## Pseudomonas aeruginosa katB – Catalase

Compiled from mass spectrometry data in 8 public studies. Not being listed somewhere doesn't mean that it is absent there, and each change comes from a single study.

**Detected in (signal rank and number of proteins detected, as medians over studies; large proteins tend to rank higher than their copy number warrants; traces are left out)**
- cultured cells (Pseudomonas aeruginosa with Pseudomonas phage phiKZ) — no. 830 of 3300 (1 study)
- cultured cells — no. 1300 of 3800 (7 studies, 1000 to 3000)
- cultured cells (Pseudomonas aeruginosa with Pseudomonas phage WCHPA-P1) — no. 1400 of 3400 (1 study)
- pellicle biofilm — no. 1100 of 1800 (1 study)

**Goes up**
- hydrogen peroxide (2 h) vs untreated 2 h control [Pseudomonas aeruginosa clinical isolate LESB58 grown in cation-adjusted Mueller-Hinton broth]: 4.7x (n=4)
- hydrogen peroxide (2 h) vs untreated 2 h control [Pseudomonas aeruginosa clinical isolate LESlike1 grown in cation-adjusted Mueller-Hinton broth]: 37x (n=4)

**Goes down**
- piperacillin (4 h) vs untreated 4 h control [Pseudomonas aeruginosa clinical isolate LESB58 grown in cation-adjusted Mueller-Hinton broth]: 1.8x (n=4)
- 10 µM D3 vs DMSO [Pseudomonas aeruginosa PAO1 cells]: 1.6x (n=4)